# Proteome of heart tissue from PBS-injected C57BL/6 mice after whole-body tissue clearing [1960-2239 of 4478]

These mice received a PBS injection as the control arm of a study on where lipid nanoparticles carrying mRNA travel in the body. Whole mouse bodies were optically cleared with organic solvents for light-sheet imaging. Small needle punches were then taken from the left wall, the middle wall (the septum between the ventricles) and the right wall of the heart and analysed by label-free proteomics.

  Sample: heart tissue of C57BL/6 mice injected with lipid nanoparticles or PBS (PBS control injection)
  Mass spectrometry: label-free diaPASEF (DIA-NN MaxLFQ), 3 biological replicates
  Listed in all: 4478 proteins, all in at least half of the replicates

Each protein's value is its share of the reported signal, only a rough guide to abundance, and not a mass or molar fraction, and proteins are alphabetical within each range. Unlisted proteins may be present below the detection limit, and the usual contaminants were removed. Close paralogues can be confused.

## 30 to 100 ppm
{"gene_name": "Aars1", "protein_id": "Q8BGQ7"}
{"gene_name": "Aars2", "protein_id": "Q14CH7"}
{"gene_name": "Aarsd1", "protein_id": "Q3THG9"}
{"gene_name": "Abcc8", "protein_id": "B2RUS7"}
{"gene_name": "Abhd16a", "protein_id": "Q9Z1Q2"}
{"gene_name": "Abhd18", "protein_id": "Q8C1A9"}
{"gene_name": "Acox3", "protein_id": "Q9EPL9"}
{"gene_name": "Adh5", "protein_id": "P28474"}
{"gene_name": "Akap6", "protein_id": "E9Q9K8"}
{"gene_name": "Akap9", "protein_id": "Q70FJ1"}
{"gene_name": "Aldh18a1", "protein_id": "Q9Z110"}
{"gene_name": "Aldh4a1", "protein_id": "Q8CHT0"}
{"gene_name": "Amy1", "protein_id": "P00687"}
{"gene_name": "Ank1", "protein_id": "Q02357"}
{"gene_name": "Ankh", "protein_id": "Q9JHZ2"}
{"gene_name": "Anks1a", "protein_id": "P59672"}
{"gene_name": "Anxa4", "protein_id": "P97429"}
{"gene_name": "Ap3b1", "protein_id": "Q9Z1T1"}
{"gene_name": "Ap3d1", "protein_id": "O54774"}
{"gene_name": "Ap3m1", "protein_id": "Q9JKC8"}
{"gene_name": "Arap3", "protein_id": "Q8R5G7"}
{"gene_name": "Arih1", "protein_id": "Q9Z1K5"}
{"gene_name": "Arl1", "protein_id": "P61211"}
{"gene_name": "Arl2", "protein_id": "Q9D0J4"}
{"gene_name": "Arl6ip1", "protein_id": "Q9JKW0"}
{"gene_name": "Armc1", "protein_id": "Q9D7A8"}
{"gene_name": "Armc10", "protein_id": "Q9D0L7"}
{"gene_name": "Arpc1a", "protein_id": "Q9R0Q6"}
{"gene_name": "Arpc1b", "protein_id": "Q9WV32"}
{"gene_name": "Asph", "protein_id": "Q8BSY0"}
{"gene_name": "Atg7", "protein_id": "Q9D906"}
{"gene_name": "Atpaf1", "protein_id": "Q811I0"}
{"gene_name": "B4galt1", "protein_id": "P15535"}
{"gene_name": "C4b", "protein_id": "P01029"}
{"gene_name": "Ca6", "protein_id": "P18761"}
{"gene_name": "Casp3", "protein_id": "P70677"}
{"gene_name": "Casp6", "protein_id": "O08738"}
{"gene_name": "Cav2", "protein_id": "Q9WVC3"}
{"gene_name": "Ccdc88c", "protein_id": "Q6VGS5"}
{"gene_name": "Cdc16", "protein_id": "Q8R349"}
{"gene_name": "Cdc42bpb", "protein_id": "Q7TT50"}
{"gene_name": "Cers2", "protein_id": "Q924Z4"}
{"gene_name": "Cfi", "protein_id": "Q61129"}
{"gene_name": "Ckap5", "protein_id": "A2AGT5"}
{"gene_name": "Clec10a", "protein_id": "P49300"}
{"gene_name": "Clu", "protein_id": "Q06890"}
{"gene_name": "Cmc2", "protein_id": "Q8K199"}
{"gene_name": "Coa3", "protein_id": "Q9D2R6"}
{"gene_name": "Cobl", "protein_id": "Q5NBX1"}
{"gene_name": "Cops4", "protein_id": "O88544"}
{"gene_name": "Coro7", "protein_id": "Q9D2V7"}
{"gene_name": "Cox19", "protein_id": "Q8K0C8"}
{"gene_name": "Cp", "protein_id": "Q61147"}
{"gene_name": "Cpb1", "protein_id": "B2RS76"}
{"gene_name": "Cryaa", "protein_id": "P24622"}
{"gene_name": "Cspg4", "protein_id": "Q8VHY0"}
{"gene_name": "Cth", "protein_id": "Q8VCN5"}
{"gene_name": "Cxadr", "protein_id": "P97792"}
{"gene_name": "Cyp2a12", "protein_id": "P56593"}
{"gene_name": "Cyp2c37/Cyp2c54/Cyp2c50", "protein_id": "P56654"}
{"gene_name": "Cyp2c68", "protein_id": "E9PXC3"}
{"gene_name": "Cyp2f2", "protein_id": "P33267"}
{"gene_name": "Czib", "protein_id": "Q8BHG2"}
{"gene_name": "Dcaf8", "protein_id": "Q8N7N5"}
{"gene_name": "Dek", "protein_id": "Q7TNV0"}
{"gene_name": "Dhx30", "protein_id": "Q99PU8"}
{"gene_name": "Dhx36", "protein_id": "Q8VHK9"}
{"gene_name": "Dlgap4", "protein_id": "B1AZP2"}
{"gene_name": "Dnajb11", "protein_id": "Q99KV1"}
{"gene_name": "Efr3a", "protein_id": "Q8BG67"}
{"gene_name": "Eif2b4", "protein_id": "Q61749"}
{"gene_name": "Eif4g3", "protein_id": "Q80XI3"}
{"gene_name": "Emilin1", "protein_id": "Q99K41"}
{"gene_name": "Eng", "protein_id": "Q63961"}
{"gene_name": "Erap1", "protein_id": "Q9EQH2"}
{"gene_name": "Esam", "protein_id": "Q925F2"}
{"gene_name": "Esyt2", "protein_id": "Q3TZZ7"}
{"gene_name": "F11r", "protein_id": "O88792"}
{"gene_name": "F2", "protein_id": "P19221"}
{"gene_name": "Faf2", "protein_id": "Q3TDN2"}
{"gene_name": "Farsb", "protein_id": "Q9WUA2"}
{"gene_name": "Fastkd2", "protein_id": "Q922E6"}
{"gene_name": "Fblim1", "protein_id": "Q71FD7"}
{"gene_name": "Fbln1", "protein_id": "Q08879"}
{"gene_name": "Fbn2", "protein_id": "Q61555"}
{"gene_name": "Fbp1", "protein_id": "Q9QXD6"}
{"gene_name": "Fcsk", "protein_id": "Q7TMC8"}
{"gene_name": "Fgf1", "protein_id": "P61148"}
{"gene_name": "Fitm2", "protein_id": "P59266"}
{"gene_name": "Fmo1", "protein_id": "P50285"}
{"gene_name": "Fmo5", "protein_id": "P97872"}
{"gene_name": "Fubp1", "protein_id": "Q91WJ8"}
{"gene_name": "Fxr2", "protein_id": "Q9WVR4"}
{"gene_name": "G3bp1", "protein_id": "P97855"}
{"gene_name": "Ganab", "protein_id": "Q8BHN3"}
{"gene_name": "Gapvd1", "protein_id": "Q6PAR5"}
{"gene_name": "Gc", "protein_id": "P21614"}
{"gene_name": "Gclm", "protein_id": "O09172"}
{"gene_name": "Gcn1", "protein_id": "E9PVA8"}
{"gene_name": "Gfpt1", "protein_id": "P47856"}
{"gene_name": "Glyr1", "protein_id": "Q922P9"}
{"gene_name": "Gmppa", "protein_id": "Q922H4"}
{"gene_name": "Gmps", "protein_id": "Q3THK7"}
{"gene_name": "Gnao1", "protein_id": "P18872"}
{"gene_name": "Gnl1", "protein_id": "P36916"}
{"gene_name": "Golga2", "protein_id": "Q921M4"}
{"gene_name": "Grb2", "protein_id": "Q60631"}
{"gene_name": "Gripap1", "protein_id": "Q8VD04"}
{"gene_name": "Gspt1", "protein_id": "Q8R050"}
{"gene_name": "Gsr", "protein_id": "P47791"}
{"gene_name": "Gstm2", "protein_id": "P15626"}
{"gene_name": "Gstm7", "protein_id": "Q80W21"}
{"gene_name": "Gys2", "protein_id": "Q8VCB3"}
{"gene_name": "Hacd3", "protein_id": "Q8K2C9"}
{"gene_name": "Hcfc1", "protein_id": "Q61191"}
{"gene_name": "Hdac1", "protein_id": "O09106"}
{"gene_name": "Hdhd5", "protein_id": "Q91WM2"}
{"gene_name": "Hgs", "protein_id": "Q99LI8"}
{"gene_name": "Hnrnpa0", "protein_id": "Q9CX86"}
{"gene_name": "Hrg", "protein_id": "Q9ESB3"}
{"gene_name": "Huwe1", "protein_id": "Q7TMY8"}
{"gene_name": "Ighm", "protein_id": "P01872"}
{"gene_name": "Inpp1", "protein_id": "P49442"}
{"gene_name": "Inppl1", "protein_id": "Q6P549"}
{"gene_name": "Insr", "protein_id": "P15208"}
{"gene_name": "Ist1", "protein_id": "Q9CX00"}
{"gene_name": "Itgb5", "protein_id": "O70309"}
{"gene_name": "Itm2b", "protein_id": "O89051"}
{"gene_name": "Jak1", "protein_id": "P52332"}
{"gene_name": "Kank2", "protein_id": "Q8BX02"}
{"gene_name": "Kank3", "protein_id": "Q9Z1P7"}
{"gene_name": "Khsrp", "protein_id": "Q3U0V1"}
{"gene_name": "Klc4", "protein_id": "Q9DBS5"}
{"gene_name": "Kng1", "protein_id": "O08677"}
{"gene_name": "Kyat3", "protein_id": "Q71RI9"}
{"gene_name": "L3hypdh", "protein_id": "Q9CXA2"}
{"gene_name": "Lamp1", "protein_id": "P11438"}
{"gene_name": "Lars1", "protein_id": "Q8BMJ2"}
{"gene_name": "Lgals2", "protein_id": "Q9CQW5"}
{"gene_name": "Lmcd1", "protein_id": "Q8VEE1"}
{"gene_name": "Lpcat3", "protein_id": "Q91V01"}
{"gene_name": "Lrrfip1", "protein_id": "Q3UZ39"}
{"gene_name": "Lsm7", "protein_id": "Q9CQQ8"}
{"gene_name": "Ltbp4", "protein_id": "Q8K4G1"}
{"gene_name": "Luc7l3", "protein_id": "Q5SUF2"}
{"gene_name": "Magi3", "protein_id": "Q9EQJ9"}
{"gene_name": "Manf", "protein_id": "Q9CXI5"}
{"gene_name": "Map2k3", "protein_id": "O09110"}
{"gene_name": "Mark2", "protein_id": "Q05512"}
{"gene_name": "Mast2", "protein_id": "Q60592"}
{"gene_name": "Mkrn2", "protein_id": "Q9ERV1"}
{"gene_name": "Mri1", "protein_id": "Q9CQT1"}
{"gene_name": "Mrm2", "protein_id": "Q9CPY0"}
{"gene_name": "Mrpl2", "protein_id": "Q9D773"}
{"gene_name": "Mrpl37", "protein_id": "Q921S7"}
{"gene_name": "Mrps17", "protein_id": "Q9CQE3"}
{"gene_name": "Mrps9", "protein_id": "Q9D7N3"}
{"gene_name": "Mrs2", "protein_id": "Q5NCE8"}
{"gene_name": "Mtmr1", "protein_id": "Q9Z2C4"}
{"gene_name": "Mtnd5", "protein_id": "P03921"}
{"gene_name": "Mtor", "protein_id": "Q9JLN9"}
{"gene_name": "Mvp", "protein_id": "Q9EQK5"}
{"gene_name": "Mybpc1", "protein_id": "A0A571BEN1"}
{"gene_name": "Myo1g", "protein_id": "Q5SUA5"}
{"gene_name": "Nck1", "protein_id": "Q99M51"}
{"gene_name": "Necap2", "protein_id": "Q9D1J1"}
{"gene_name": "Nectin2", "protein_id": "P32507"}
{"gene_name": "Nfic", "protein_id": "P70255"}
{"gene_name": "Nherf2", "protein_id": "Q9JHL1"}
{"gene_name": "Nop56", "protein_id": "Q9D6Z1"}
{"gene_name": "Nppa", "protein_id": "P05125"}
{"gene_name": "Nsfl1c", "protein_id": "Q9CZ44"}
{"gene_name": "Ntn1", "protein_id": "O09118"}
{"gene_name": "Nudt6", "protein_id": "Q8CH40"}
{"gene_name": "Nup205", "protein_id": "B9EJ54"}
{"gene_name": "Nup62", "protein_id": "Q63850"}
{"gene_name": "Oplah", "protein_id": "Q8K010"}
{"gene_name": "Pald1", "protein_id": "P70261"}
{"gene_name": "Pam", "protein_id": "P97467"}
{"gene_name": "Papln", "protein_id": "Q9EPX2"}
{"gene_name": "Pbxip1", "protein_id": "Q3TVI8"}
{"gene_name": "Pck2", "protein_id": "Q8BH04"}
{"gene_name": "Pcyox1", "protein_id": "Q9CQF9"}
{"gene_name": "Pdap1", "protein_id": "Q3UHX2"}
{"gene_name": "Pdf", "protein_id": "S4R2K0"}
{"gene_name": "Pdk4", "protein_id": "O70571"}
{"gene_name": "Pdlim3", "protein_id": "O70209"}
{"gene_name": "Pdlim7", "protein_id": "Q3TJD7"}
{"gene_name": "Pex19", "protein_id": "Q8VCI5"}
{"gene_name": "Pgam1", "protein_id": "Q9DBJ1"}
{"gene_name": "Pgrmc2", "protein_id": "Q80UU9"}
{"gene_name": "Pigs", "protein_id": "Q6PD26"}
{"gene_name": "Pkp4", "protein_id": "Q68FH0"}
{"gene_name": "Plin3", "protein_id": "Q9DBG5"}
{"gene_name": "Pnp", "protein_id": "P23492"}
{"gene_name": "Pnpo", "protein_id": "Q91XF0"}
{"gene_name": "Polr2c", "protein_id": "P97760"}
{"gene_name": "Polr2h", "protein_id": "Q923G2"}
{"gene_name": "Ppat", "protein_id": "Q8CIH9"}
{"gene_name": "Ppm1b", "protein_id": "P36993"}
{"gene_name": "Ppp3ca", "protein_id": "P63328"}
{"gene_name": "Pptc7", "protein_id": "Q6NVE9"}
{"gene_name": "Prkab2", "protein_id": "Q6PAM0"}
{"gene_name": "Prpf6", "protein_id": "Q91YR7"}
{"gene_name": "Psmd14", "protein_id": "O35593"}
{"gene_name": "Psmd9", "protein_id": "Q9CR00"}
{"gene_name": "Pter", "protein_id": "Q60866"}
{"gene_name": "Ptgfrn", "protein_id": "Q9WV91"}
{"gene_name": "Ptpmt1", "protein_id": "Q66GT5"}
{"gene_name": "Pxn", "protein_id": "Q8VI36"}
{"gene_name": "Q8WUR0", "protein_id": "Q8WUR0"}
{"gene_name": "Qrsl1", "protein_id": "Q9CZN8"}
{"gene_name": "Rab35", "protein_id": "Q6PHN9"}
{"gene_name": "Rab5a", "protein_id": "Q9CQD1"}
{"gene_name": "Rab5c", "protein_id": "P35278"}
{"gene_name": "Rad50", "protein_id": "P70388"}
{"gene_name": "Raly", "protein_id": "Q64012"}
{"gene_name": "Ranbp2", "protein_id": "Q9ERU9"}
{"gene_name": "Rasip1", "protein_id": "Q3U0S6"}
{"gene_name": "Rbbp7", "protein_id": "Q60973"}
{"gene_name": "Rbm17", "protein_id": "Q8JZX4"}
{"gene_name": "Rbmxl1/Rbmx", "protein_id": "Q91VM5"}
{"gene_name": "Rbp1", "protein_id": "Q00915"}
{"gene_name": "Rbpms", "protein_id": "Q9WVB0"}
{"gene_name": "Rftn1", "protein_id": "Q6A0D4"}
{"gene_name": "Rigi", "protein_id": "Q6Q899"}
{"gene_name": "Rpa1", "protein_id": "Q8VEE4"}
{"gene_name": "Rpl24", "protein_id": "Q8BP67"}
{"gene_name": "Rps5", "protein_id": "P97461"}
{"gene_name": "Rptor", "protein_id": "Q8K4Q0"}
{"gene_name": "Rtcb", "protein_id": "Q99LF4"}
{"gene_name": "Rufy1", "protein_id": "Q8BIJ7"}
{"gene_name": "Serpina1b", "protein_id": "P22599"}
{"gene_name": "Serpina3n", "protein_id": "Q91WP6"}
{"gene_name": "Serpinc1", "protein_id": "P32261"}
{"gene_name": "Sfxn1", "protein_id": "Q99JR1"}
{"gene_name": "Sh3bgrl", "protein_id": "Q9JJU8"}
{"gene_name": "Sin3a", "protein_id": "Q60520"}
{"gene_name": "Slc25a51", "protein_id": "Q5HZI9"}
{"gene_name": "Slc27a4", "protein_id": "Q91VE0"}
{"gene_name": "Slc29a1", "protein_id": "Q9JIM1"}
{"gene_name": "Slc3a2", "protein_id": "P10852"}
{"gene_name": "Smchd1", "protein_id": "Q6P5D8"}
{"gene_name": "Snrnp70", "protein_id": "Q62376"}
{"gene_name": "Sparc", "protein_id": "P07214"}
{"gene_name": "Srgap2", "protein_id": "Q91Z67"}
{"gene_name": "Srp68", "protein_id": "Q8BMA6"}
{"gene_name": "Stk26/Stk24", "protein_id": "Q99JT2"}
{"gene_name": "Stk38", "protein_id": "Q91VJ4"}
{"gene_name": "Stx7", "protein_id": "O70439"}
{"gene_name": "Sun2", "protein_id": "Q8BJS4"}
{"gene_name": "Supt16h", "protein_id": "Q920B9"}
{"gene_name": "Supt4h1a/Supt4h1b", "protein_id": "P63271"}
{"gene_name": "Swap70", "protein_id": "Q6A028"}
{"gene_name": "Synpo", "protein_id": "Q8CC35"}
{"gene_name": "Synpo2", "protein_id": "Q91YE8"}
{"gene_name": "Sypl1", "protein_id": "O09117"}
{"gene_name": "Tars1", "protein_id": "Q9D0R2"}
{"gene_name": "TCAIM", "protein_id": "Q66JZ4"}
{"gene_name": "Tefm", "protein_id": "Q5SSK3"}
{"gene_name": "Tgfb1i1", "protein_id": "Q62219"}
{"gene_name": "Thy1", "protein_id": "P01831"}
{"gene_name": "Timm8a1", "protein_id": "Q9WVA2"}
{"gene_name": "Tjp2", "protein_id": "Q9Z0U1"}
{"gene_name": "Tnpo1", "protein_id": "Q8BFY9"}
{"gene_name": "Tpd52l2", "protein_id": "Q9CYZ2"}
{"gene_name": "Trim47", "protein_id": "Q8C0E3"}
{"gene_name": "Trim55", "protein_id": "G3X8Y1"}
{"gene_name": "Trim63", "protein_id": "Q38HM4"}
{"gene_name": "Trip12", "protein_id": "G5E870"}
{"gene_name": "Trmt10c", "protein_id": "Q3UFY8"}
{"gene_name": "Ufl1", "protein_id": "Q8CCJ3"}
{"gene_name": "Ugt2b17", "protein_id": "P17717"}
{"gene_name": "Usp19", "protein_id": "Q3UJD6"}
{"gene_name": "Usp24", "protein_id": "B1AY13"}
{"gene_name": "Usp28", "protein_id": "Q5I043"}
{"gene_name": "Vps13a", "protein_id": "Q5H8C4"}
{"gene_name": "Wbp11", "protein_id": "Q923D5"}
{"gene_name": "Yes1", "protein_id": "Q04736"}
{"gene_name": "Zfand6", "protein_id": "Q9DCH6"}